**BT_0675 N-acetylglucosamine-6-phosphate deacetylase, Bacteroides thetaiotaomicron**

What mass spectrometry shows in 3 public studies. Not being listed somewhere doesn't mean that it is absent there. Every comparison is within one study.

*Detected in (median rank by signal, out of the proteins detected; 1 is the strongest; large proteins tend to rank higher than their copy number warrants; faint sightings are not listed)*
- cultured cells (Bacteroides thetaiotaomicron with Agathobacter rectalis) | no. 1300 of 2000 (1 study)
- cultured cells | no. 1400 of 2000 (1 study)

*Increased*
- Bacteroides thetaiotaomicron VPI-5482 cultures in minimal medium; mucin vs glucose as sole carbon source: quantified only in Mucin (n=3)
- whole cells of Bacteroides thetaiotaomicron VPI-5482; rokA deletion in ppGpp0 background vs ppGpp0 alone: 1.6-fold (n=6)